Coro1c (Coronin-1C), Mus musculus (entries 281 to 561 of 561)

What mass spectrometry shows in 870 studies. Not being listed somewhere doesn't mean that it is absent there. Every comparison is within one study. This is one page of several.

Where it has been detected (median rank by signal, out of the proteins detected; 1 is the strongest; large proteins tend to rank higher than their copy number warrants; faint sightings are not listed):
  Hoxb8 progenitor cells [no. 1200 of 4800 (1 study)]
  spleen T cells [no. 1000 of 3300 (1 study)]
  heart endothelial cells [no. 520 of 820 (1 study)]
  AML12 cells [no. 1200 of 4100 (3 studies, 830 to 1300)]
  forebrain excitatory neurons [no. 1200 of 4700 (1 study)]
  astrocytes [no. 1500 of 6800 (2 studies, 510 to 2500)]
  bone marrow [no. 940 of 2600 (5 studies, 380 to 1000)]
  dorsal root ganglion macrophages [no. 800 of 1900 (1 study)]
  submandibular gland [no. 1200 of 3900 (1 study)]
  colon enterocytes [no. 730 of 1500 (1 study)]
  Th2 cells [no. 1600 of 7200 (2 studies, 630 to 2600)]
  dorsal root ganglion [no. 1700 of 7900 (3 studies, 1100 to 2100)]
  LSK hematopoietic stem and progenitor cells [no. 750 of 1500 (1 study)]
  kidney cortex [no. 790 of 1700 (1 study)]
  Y1 cells [no. 1100 of 3400 (1 study)]
  liver-recruited macrophages [no. 1300 of 4600 (1 study)]
  hippocampal slice culture [no. 830 of 1800 (1 study)]
  liver [no. 1400 of 4900 (81 studies, middle half 1100 to 1700)]
  colon absorptive progenitor cells [no. 810 of 1600 (1 study)]
  flexor digitorum brevis muscle [no. 820 of 1700 (1 study)]
  kidney tubules [no. 1600 of 6100 (2 studies, 1500 to 1600)]
  C2C12 myoblasts [no. 830 of 1700 (1 study)]
  ventral mesencephalon [no. 770 of 1500 (1 study)]
  hepatocellular carcinoma tumor [no. 680 of 1100 (1 study)]
  TtT/GF cells [no. 900 of 2000 (1 study)]
  pre-B cells [no. 1100 of 3000 (2 studies, 930 to 1300)]
  muscle-tendon junction [no. 1200 of 3400 (1 study)]
  soleus muscle [no. 1500 of 4800 (5 studies, 1000 to 3000)]
  medial forebrain bundle [no. 820 of 1500 (1 study)]
  Paneth cells (Mus musculus with Salmonella enterica) [no. 1400 of 4600 (1 study)]
  Pfa1 cells [no. 1400 of 4100 (1 study)]
  tibialis anterior muscle [no. 1200 of 3000 (1 study)]
  caudate putamen [no. 830 of 1500 (1 study)]
  colon crypt stem cells [no. 870 of 1600 (1 study)]
  right ventricle [no. 1500 of 4800 (4 studies, 1200 to 2300)]
  Paneth cells [no. 1500 of 4600 (1 study)]
  adipose tissue [no. 1800 of 6500 (1 study)]
  kidney (Mus musculus with Mouse kidney parvovirus) [no. 1000 of 2100 (1 study)]
  forearm bone [no. 1800 of 6400 (1 study)]
  femur [no. 1800 of 6200 (1 study)]
  mammary tumor cells [no. 1200 of 2800 (2 studies, 630 to 1800)]
  colon secretory progenitor cells [no. 780 of 1100 (1 study)]
  heart [no. 1500 of 4100 (27 studies, middle half 910 to 2000)]
  cortical GFP-negative cells [no. 1500 of 3900 (2 studies, 1200 to 1700)]
  brown adipose tissue [no. 1600 of 4600 (9 studies, middle half 1400 to 2100)]
  reticulocytes [no. 1100 of 2000 (1 study)]
  pancreatic epithelial cells [no. 1800 of 5400 (1 study)]
  calvaria [no. 1600 of 4600 (1 study)]
  MPC3 cells [no. 1200 of 2500 (1 study)]
  MIN6 cells [no. 1800 of 5600 (2 studies, 840 to 2800)]
  brain endothelial cells [no. 1600 of 4300 (5 studies, 820 to 2000)]
  pelvis [no. 1900 of 6100 (1 study)]
  round spermatids [no. 2000 of 6100 (2 studies, 1300 to 2700)]
  skeletal muscle [no. 1600 of 3700 (11 studies, middle half 1400 to 2100)]
  cochlea [no. 1000 of 1500 (1 study)]
  abscess interface (Mus musculus with Staphylococcus aureus) [no. 1200 of 2200 (1 study)]
  urine [no. 1200 of 2000 (1 study)]
  hippocampal graft (Homo sapiens with Mus musculus) [no. 2400 of 7600 (1 study)]
  kidney abscess (Mus musculus with Staphylococcus aureus) [no. 1200 of 2100 (1 study)]
  left ventricle [no. 1900 of 4900 (4 studies, 1200 to 2300)]
  marginal zone B cells [no. 2000 of 4900 (1 study)]
  splenic marginal zone B cells [no. 2000 of 4900 (1 study)]
  extensor digitorum longus muscle [no. 1600 of 3400 (2 studies, 1100 to 2200)]
  cerebrospinal fluid [no. 1500 of 2800 (1 study)]
  mini-oocytes [no. 2200 of 6000 (1 study)]
  gastrocnemius muscle [no. 1900 of 4700 (2 studies, 1600 to 2300)]
  heart infarct border zone [no. 1600 of 2900 (1 study)]
  blood plasma [no. 1500 of 2400 (1 study)]
  cortical thymic epithelial cells [no. 1800 of 2900 (1 study)]
  hematopoietic stem cells [no. 2500 of 4900 (2 studies, 560 to 4400)]
  mammary xenograft tumor (Homo sapiens with Mus musculus) [no. 3400 of 8100 (1 study)]
  sperm [no. 2700 of 4600 (2 studies, 2500 to 2900)]
  midbrain [no. 3400 of 5100 (1 study)]

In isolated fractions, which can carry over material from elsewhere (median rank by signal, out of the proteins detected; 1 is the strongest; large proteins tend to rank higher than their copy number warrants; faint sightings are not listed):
  MH-S cells, extracellular vesicles [no. 68 of 4300 (1 study)]
  T-cell blasts, T-cell immunological synaptosomes [no. 120 of 3300 (1 study)]
  gonadal white adipocytes, culture medium [no. 210 of 6900 (1 study)]
  GT1-7 cells, mitochondria [no. 150 of 3400 (1 study)]
  splenic dendritic cells, plasma membrane [no. 99 of 1400 (1 study)]
  T-cell blasts, exosomes [no. 200 of 3100 (1 study)]
  J774 macrophages, light membranes [no. 200 of 3100 (1 study)]
  brain microvessels, microvascular fragments [no. 370 of 9100 (1 study)]
  cortical neuron neurites, neurites [no. 270 of 4500 (1 study)]
  hippocampus, cytosol [no. 370 of 7800 (1 study)]
  lung, nuclear extract [no. 370 of 7400 (1 study)]
  embryonic stem cells, nucleus [no. 300 of 4200 (3 studies, 200 to 540)]
  cortical neuron soma, soma [no. 350 of 5800 (1 study)]
  RAW264.7 cells, phagosomes [no. 250 of 2800 (1 study)]
  neocortex, 80S ribosomes [no. 220 of 2200 (1 study)]
  bone marrow-derived macrophages, culture medium [no. 160 of 1200 (1 study)]
  cerebral cortex, synaptoneurosomes [no. 360 of 5500 (2 studies, 250 to 460)]
  small intestine, extracellular vesicles [no. 150 of 900 (1 study)]
  macrophages, ribosomes [no. 190 of 1400 (1 study)]
  bone marrow-derived macrophages, extracellular vesicles [no. 140 of 830 (1 study)]
  C2C12 cells, nucleus [no. 390 of 5800 (1 study)]
  bone marrow-derived dendritic cells, phagosomes [no. 250 of 2300 (1 study)]
  cortical cultures, culture medium [no. 260 of 2500 (1 study)]
  embryonic fibroblasts, chromatin gradient fraction 2 [no. 240 of 1900 (1 study)]
  4T1 cells, extracellular vesicles [no. 180 of 1100 (1 study)]
  hippocampus, autophagic vesicles [no. 240 of 1800 (1 study)]
  brain endothelial cells, culture medium [no. 260 of 2000 (1 study)]
  4T1 cells, big extracellular vesicles [no. 150 of 620 (1 study)]
  frontal cortex, synaptosomes [no. 320 of 3000 (1 study)]
  spinal cord, insoluble fraction [no. 370 of 3800 (1 study)]
  lung, integral membranes [no. 290 of 2200 (1 study)]
  9091 pancreatic cancer cells, culture medium [no. 330 of 2700 (1 study)]
  embryonic stem cells, nuclear extract [no. 360 of 3200 (2 studies, 150 to 570)]
  cortical cultures, culture medium (Mus musculus with Human alphaherpesvirus 1) [no. 330 of 2600 (1 study)]
  bone marrow, cytoplasm [no. 560 of 7300 (1 study)]
  cerebral cortex, synaptosomes [no. 530 of 6400 (2 studies, 520 to 530)]
  Melan-A cells, extracellular vesicles [no. 190 of 830 (1 study)]
  leptotene/zygotene spermatocytes, chromatin [no. 280 of 1700 (1 study)]
  inferior colliculus, synaptosome-enriched P2 fraction [no. 470 of 4700 (1 study)]
  GT1-7 cells, light organelle pellet [no. 420 of 3500 (1 study)]
  brain, amyloid plaques [no. 170 of 610 (1 study)]
  cerebral cortex, cytosol [no. 640 of 8200 (1 study)]
  hippocampus, FACS-sorted mossy fiber synaptosomes [no. 350 of 2400 (1 study)]
  striatum, synaptosomes [no. 640 of 7800 (1 study)]
  dermal microvascular endothelial cells, extracellular vesicles [no. 420 of 3300 (1 study)]
  lung, soluble fraction [no. 320 of 1900 (1 study)]
  mesothelial cells, cytosol [no. 480 of 4200 (1 study)]
  lung, insoluble fraction [no. 350 of 2000 (1 study)]
  small intestinal epithelial cells, membranes [no. 650 of 6400 (1 study)]
  small intestinal epithelial cells, cytosol [no. 570 of 4900 (1 study)]
  Renca cells, extracellular vesicles [no. 240 of 840 (1 study)]
  hippocampus, synaptosomes [no. 570 of 4800 (5 studies, 480 to 850)]
  Neuro-2a cells, insoluble fraction [no. 230 of 800 (1 study)]
  brain, mitochondria [no. 460 of 3100 (1 study)]
  embryonic stem cells, mitotic chromosomes [no. 470 of 3100 (1 study)]
  urinary bladder, integral membranes [no. 370 of 1800 (1 study)]
  heart left ventricle, soluble fraction [no. 540 of 3800 (1 study)]
  cultured cancer cell lines, extracellular vesicles [no. 320 of 1400 (1 study)]
  synaptosomes [no. 480 of 3000 (1 study)]
  pancreatic cancer cells, culture medium [no. 460 of 2800 (1 study)]
  embryonic stem cells, cytosol [no. 510 of 3300 (1 study)]
  bone marrow-derived macrophages, phagosomes [no. 430 of 2100 (1 study)]
  bone marrow c-Kit+ cells, culture medium [no. 310 of 1000 (1 study)]
  astrocytes, culture medium [no. 560 of 3400 (1 study)]
  brain, membranes [no. 610 of 3900 (3 studies, 560 to 680)]
  cancer-associated fibroblasts, culture medium [no. 570 of 3400 (1 study)]
  tail tendon, soluble fraction [no. 490 of 2600 (1 study)]
  bone marrow neutrophils, neutrophil extracellular traps (Mus musculus with SFTS virus) [no. 630 of 4200 (1 study)]
  liver, post-nuclear supernatant [no. 600 of 3800 (1 study)]
  spleen, integral membranes [no. 470 of 2200 (1 study)]
  brain endothelial cells, extracellular vesicles [no. 700 of 4900 (1 study)]
  iKras PDAC cells, OOPS organic phase [no. 520 of 2600 (1 study)]
  cortical neurons, membranes [no. 470 of 1900 (1 study)]
  bone marrow neutrophils, neutrophil extracellular traps [no. 730 of 4600 (1 study)]
  heart, membranes [no. 760 of 4900 (1 study)]
  intestine, integral membranes [no. 480 of 1900 (1 study)]
  brain, synaptic vesicles [no. 610 of 3100 (1 study)]
  hepatocytes, culture medium [no. 410 of 1400 (1 study)]
  mesothelial cells, membranes [no. 860 of 6000 (1 study)]
  lung, extracellular vesicles [no. 680 of 3600 (1 study)]
  kidney, integral membranes [no. 490 of 1700 (1 study)]
  striatum synaptosomes, synaptosomes [no. 590 of 2500 (1 study)]
  bone marrow, membranes [no. 1100 of 8500 (1 study)]
  E0771 LM2 cells, plasma membrane [no. 700 of 3300 (1 study)]
  heart, mitochondria [no. 550 of 2000 (1 study)]
  liver, mitochondria [no. 550 of 2000 (1 study)]
  embryonic fibroblasts, chromatin gradient fraction 4 [no. 550 of 1900 (1 study)]
  induced regulatory T cells, cell surface [no. 610 of 2400 (1 study)]
  neocortex, polysomes [no. 560 of 2000 (1 study)]
  cerebellum, synaptic membranes [no. 710 of 3000 (1 study)]
  retina, membranes [no. 860 of 4200 (1 study)]
  brain, synaptoneurosomes [no. 880 of 4300 (1 study)]
  brain and spinal cord, myelin [no. 900 of 4400 (1 study)]
  stem cells, chromatin [no. 900 of 4300 (1 study)]
  8661 pancreatic cancer cells, culture medium [no. 700 of 2600 (1 study)]
  hippocampus, P2 membrane fraction [no. 750 of 2900 (1 study)]
  embryonic fibroblasts, membranes [no. 990 of 3700 (1 study)]
  brown adipose tissue, mitochondria [no. 1100 of 4300 (1 study)]
  primary myoblasts, cytoplasm [no. 1100 of 3800 (1 study)]
  liver, nuclear extract [no. 1500 of 6500 (1 study)]
  kidney, nuclear extract [no. 1800 of 7200 (1 study)]
  liver, cytoplasm [no. 1900 of 6600 (1 study)]

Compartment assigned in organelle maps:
  actin-binding proteins [cortical neurons]
  plasma membrane [liver]

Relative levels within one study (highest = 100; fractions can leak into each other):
  mesangial cells 100, glomerular endothelial cells 71, podocytes 15
  brain 100, kidney 50, liver 43
  intestinal smooth muscle 100, intestinal villus 98, intestinal crypt (Paneth cell-enriched) 46
  lung 100, thymus 70, spleen 48
  tendon 100, muscle-tendon junction 55, skeletal muscle 33
  cultured microglia 100, BV-2 cells 37, microglia 14
  brain 100, kidney 61, liver 44
  stomach 100, large intestine 93, small intestine 80, lung 78, down to skeletal muscle 10
  dorsal spinal cord 100, paw skin 96, sciatic nerve 34, dorsal root ganglion 33
  fractions of 4T1 cells: motile vesicles 100, blebbisomes 73, large extracellular vesicles 71, 2800 g pellet 48, down to small extracellular vesicles 23

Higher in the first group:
  conditioned medium of lethally irradiated mouse 3T3-J2 fibroblast feeder cells | low-quality vs standard-quality feeder layer, medium at 6 h | 1.8x (n=3)
  membrane fraction of bone marrow cells from INR leukemic mice co-cultured with bone marrow endothelial cells | Compound 27 Elovl1 inhibitor (7 days) vs vehicle | 2.3x (n=3)
  myelin purified from brains of mice | Fa2h knockout vs wild type, at 13 months of age | 1.5x (n=3)
  interscapular brown adipose tissue of mice | high-fat diet vs normal chow diet | 1.4x (n=4)
  C2C12 mouse myotubes | sorafenib vs DMSO | 1.5x (n=3)
  decellularized extracellular matrix of colon from mice | DSS colitis day 80 vs healthy | 2.5x (n=5)
  epididymal visceral white adipose tissue of mice | 8 weeks high-fat diet vs 8 weeks regular chow | 2.4x (n=5)
  epididymal visceral white adipose tissue of mice | 4 weeks high-fat diet then 4 weeks chow vs 8 weeks regular chow | 2.4x (n=5)
  heart tissue of mice | heterozygous Chchd10 mutant knock-in vs wild type | 1.4x (n=4)
  neutrophils differentiated from mouse Hoxb8 cells for 4 days vs mouse Hoxb8 cell-derived progenitors, before differentiation | day 4 neutrophils vs day 0 progenitors, control cells | 1.9x (n=3)
  kidney of adult mice | unilateral ureteral obstruction vs sham operation | 2.5x (n=5)
  liver of C57BL/6N-background mice | Apc/Smad4 intestinal cancer cachexia vs wild-type littermates, females | 1.4x (n=2)
  liver of C57BL/6N-background mice | Apc/Smad4 intestinal cancer cachexia vs wild-type littermates, males | 1.4x (n=2)
  liver of male C57BL/6 mice | CCl4 vs olive oil control | 1.4x (n=3)
  liver of adult C57BL/6 mice | NRF1 knockout vs control | 2.1x (n=12)
  cytoplasmic fraction of livers from 3-month-old C57BL/6 mice | hepatocyte-specific Atg7 knockout vs control | 1.8x
  lung tissue of mice | bleomycin vs saline, in Vcan heterozygous mice | 1.6x (n=3)
  polysome fraction from neocortex of CD-1 mice | E17 vs E15.5 | 1.5x (n=3)
  NIH3T3 mouse fibroblast stable clones expressing human Erk1 | Erk1 R84H vs wild-type Erk1, day 3 | 1.5x (n=3)
  right ventricle of mice | Pkp2 conditional knockout vs control | 2.1x (n=5)
  testis of 11-month-old male mice | human aromatase overexpression (AROM+) vs wild type | 2.5x (n=3)
  triceps muscle of mice | exercise training vs sedentary | 2.2x (n=5)
  visceral white adipose tissue of adult male C57BL/6 mice | high-fat diet vs control diet | 1.8x (n=6)

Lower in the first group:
  secreted proteins in concentrated culture supernatant of mouse 9091 pancreatic cancer cells | trametinib plus nintedanib (3 days) vs untreated | 1.6x (n=3)
  secreted proteins in concentrated culture supernatant of mouse 9091 pancreatic cancer cells | trametinib plus nintedanib (7 days) vs untreated | 2.1x (n=3)
  aorta segments of adult male Apoe-/- mice | angiotensin II infusion vs saline | 1.6x (n=48)
  aorta segments of adult male Ldlr-/- mice | angiotensin II infusion vs saline | 1.5x (n=48)
  aorta of Ldlr-deficient mice | high-fat diet vs regular chow diet, 6 months | 1.8x (n=4)
  whole aorta of Srf-floxed mice treated with tamoxifen | smooth muscle Srf knockout vs Cre-negative control | 1.7x (n=6)
  CD19+ B cells sorted from lymph nodes of adult C57BL/6 mice | LPS and IL-4 (24 h) vs naive | 1.6x (n=3)
  splenic CD23+ B cells from mice, purified and stimulated in vitro | TLR9 ligand added vs none, in wild-type B cells stimulated with anti-IgM and anti-CD40 | 1.3x (n=4)
  splenic CD23+ B cells from mice, purified and stimulated in vitro | TLR9 ligand added vs none, in Rock1 knockout B cells stimulated with anti-IgM and anti-CD40 | 1.3x (n=4)
  B cells purified from lymph nodes of adult C57BL/6 mice | anti-CD40 + IL-4 (40 h) vs naive | 2x (n=3)
  B cells purified from lymph nodes of adult C57BL/6 mice | anti-IgM (40 h) vs naive | 1.6x (n=3)
  B cells purified from lymph nodes of adult C57BL/6 mice | anti-IgM + anti-CD40 (40 h) vs naive | 1.9x (n=3)
  B cells purified from lymph nodes of adult C57BL/6 mice | anti-IgM + anti-CD40 + IL-4 (40 h) vs naive | 1.8x (n=3)
  B cells purified from lymph nodes of adult C57BL/6 mice | anti-IgM + IL-4 (40 h) vs naive | 1.7x (n=3)
  C2C12 mouse myoblast cell lysates | Igf2 GGCT motif deletion vs wild type | 1.6x
  carotid artery and aortic vessel segments of ApoE-/- C57BL/6J mice on a high-fat diet after tandem stenosis surgery | unstable plaque vs healthy plaque-free artery | 1.7x (n=8)
  EpCAM+ colonic epithelial cells sorted from distal colon of C57BL/6 mice | wild-type C. rodentium-attached cells (6 dpi) vs uninfected | 2.6x (n=3)
  EpCAM+ colonic epithelial cells sorted from distal colon of C57BL/6 mice | CRM12 C. rodentium-attached cells (6 dpi) vs uninfected | 2.3x (n=3)
  EpCAM+ colonic epithelial cells sorted from distal colon of C57BL/6 mice | C. rodentium-attached vs non-attached cells, wild-type infection at 6 dpi | 1.5x (n=3)
  EpCAM+ colonic epithelial cells sorted from distal colon of C57BL/6 mice | C. rodentium-attached vs non-attached cells, CRM12 infection at 6 dpi | 1.7x (n=3)
  mouse embryonic fibroblasts and early iPSC colonies during reprogramming with Yamanaka factors | CYLD-deficient vs wild-type, day 4 of reprogramming | 1.5x (n=3)
  conditioned Opti-MEM medium (secretome) of doxycycline-induced Cas9 mouse embryonic fibroblasts | Dmxl1 and Dmxl2 double knockout vs control sgRNA | 2.2x (n=5)
  mouse embryonic stem cell-derived gastruloids | 96 h vs 0 h | 1.5x (n=3)
  intestinal epithelial cells isolated from the colon of mice | wild-type Citrobacter rodentium infection vs uninfected | 1.5x (n=2)
  J774A.1 mouse macrophage cells | infection with M. smegmatis grown in 7H9 + glycerol (12 h) vs uninfected | 2.3x (n=3)
  liver of C57BL/6J mice | 4 weeks vs 1 week of age | 1.6x (n=10)
  oocyte-like cells (mini-oocytes) induced in culture from mouse embryonic stem cells vs fully grown oocytes collected from ovaries of mice | 4F mini-oocytes (day 21) vs in vivo fully grown oocytes | 3.3x (n=3)
  oocyte-like cells (mini-oocytes) induced in culture from mouse embryonic stem cells vs fully grown oocytes collected from ovaries of mice | 8F mini-oocytes (day 21) vs in vivo fully grown oocytes | 2.8x (n=3)
  primary myoblasts isolated from mouse gastrocnemius muscle and expanded in culture | ERK inhibitor (24 h) vs DMSO | 1.5x (n=3)
  phagosomes isolated from RAW264.7 mouse macrophages | IFN-γ activation vs resting | 2.4x (n=3)
  synaptic membrane fraction from striatum of mice | glutamatergic neuron-specific Fbxo7 knockout vs wild type | 1.7x (n=3)
  superior mesenteric artery of 14-week-old mice | smooth muscle-specific LRP1 knockout vs wild type | 2.5x (n=4)

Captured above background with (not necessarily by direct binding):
  streptavidin pull-downs of biotinylated proteins from brain of adult mice | Nex-TurboID vs wild type without TurboID | 2x (n=3)
  co-immunoprecipitates from cultured mouse hippocampal neurons (DIV 20) | alpha-adducin pull-down vs control IgG | quantified only in adducin bait (n=2)
  anti-FLAG pull-downs from nuclear lysates of mouse E14 embryonic stem cells grown in serum-LIF for 48 h | Zbtb2-FLAG pull-down vs untagged wild-type control pull-down | 2.1x (n=3)
  anti-HDAC6 pull-downs from mouse fibroblast cells | HDAC6 pull-down in wild-type vs HDAC6 knockout cells, both infected with influenza A virus | 19x (n=3)
  anti-HDAC6 pull-downs from mouse fibroblast cells | HDAC6 pull-down in wild-type vs HDAC6 knockout cells, both treated with MG132 | 170x (n=3)
  streptavidin pull-downs of biotinylated proteins from mouse im-PSC-C2 pancreatic fibroblasts | BirA*-ILK proximity labelling vs BirA* control | quantified only in ILK bait (n=3)
  streptavidin pull-downs of biotinylated proteins from mouse im-PSC-C2 pancreatic fibroblasts | BirA*-β-Pix proximity labelling vs BirA* control | quantified only in β-Pix bait (n=3)
  chromatin immunoprecipitates from formaldehyde-crosslinked kidney of C57BL/6N mice | HNF1B pull-down vs IgG control | 3.7x (n=4)
  streptavidin pull-downs from mouse N2a cells stably expressing myc-APEX2-CCNF | APEX2-CCNF biotinylation with biotin-phenol vs without biotin-phenol | 4x (n=3)

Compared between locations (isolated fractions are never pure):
  Mus musculus 4T1 cells | big EVs vs small EVs | 3x higher (n=3)
  extracellular vesicles from mouse 4T1 breast cancer cells | MoVes vs small EVs | 4.8x higher (n=3)
  Mus musculus | brain capillary fraction vs whole brain lysate | 1.6x lower (n=4)
  Mus musculus | isolated brain endothelial cells vs full brain tissue | 2.7x lower (n=4)
  Mus musculus synaptic membranes | cerebellum vs hippocampus, males | 1.9x higher (n=4)
  Mus musculus | GFP-positive interneurons vs GFP-negative cells, both from sham mice | 1.8x higher (n=6)
  Mus musculus | dorsal spinal cord vs dorsal root ganglia | 3.1x higher (n=6)
  laser-capture microdissected regions of mouse small intestine | crypt region (Paneth cell-enriched) vs villi | 2.1x lower (n=3)
  laser-capture microdissected regions of mouse small intestine | crypt region (Paneth cell-enriched) vs smooth muscle | 2.1x lower (n=3)
  Mus musculus | kidney vs brain | 2x lower (n=2)
  Mus musculus | kidney vs brain | 1.7x lower (n=2)
  hepatocytes sorted by CD73 and E-cadherin from mouse liver | lobule layer 8 vs lobule layer 1 | 1.8x higher (n=5)
  Mus musculus | liver vs brain | 2.3x lower (n=2)
  Mus musculus | lung vs kidney | quantified only in lung (n=3)
  Mus musculus membranes | lung vs liver | 27x higher (n=3)
  Mus musculus nuclear extract | lung vs liver, ZT7 | 6.2x higher (n=3)
  Mus musculus nuclear extract | lung vs liver, ZT10 | 5.5x higher (n=3)
  mouse neural stem cells | nucleus vs whole cell input | 1.8x higher (n=4)
  Mus musculus | podocytes vs endothelial cells | 4.3x lower (n=5)
  Mus musculus T-cell blasts | TIS vs parental cell lysate | 8x higher (n=3)
  Mus musculus T-cell blasts | exosomes vs parental cell lysate | 5.3x higher (n=3)
  Mus musculus T-cell blasts | TIS vs parental cell lysate | 12x higher (n=3)
  Mus musculus T-cell blasts | exosomes vs parental cell lysate | 3x higher (n=3)
  soleus muscle of mice, dissected into parts | tendon vs central muscle | 3x higher (n=4)

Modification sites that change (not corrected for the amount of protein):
  S434 phosphorylation (Q9WUM4): quiescent primary lung fibroblasts from mice, grown to confluence in culture | 450 mOsm/l medium vs 350 mOsm/l control, both at 37 °C | 1.4x higher (n=2)
  Y301 phosphorylation (Q9WUM4): mouse NMuMG mammary epithelial cells stably expressing the indicated construct | full-length Fgfr2 overexpression vs GFP | quantified only in Fgfr2-FL (n=4)
  Y301 phosphorylation (Q9WUM4): mouse NMuMG mammary epithelial cells stably expressing the indicated construct | Fgfr2 lacking exon 18 overexpression vs GFP | quantified only in Fgfr2-dE18 (n=4)
  Y301 phosphorylation (Q9WUM4): mouse NMuMG mammary epithelial cells stably expressing the indicated construct | Fgfr2 lacking exon 18 vs full-length Fgfr2 | 1.8x higher (n=4)
  Y394 phosphotyrosine (Q9WUM4): mouse NMuMG mammary epithelial cells stably expressing the indicated construct | Fgfr2 lacking exon 18 vs full-length Fgfr2 | 1.6x higher (n=3)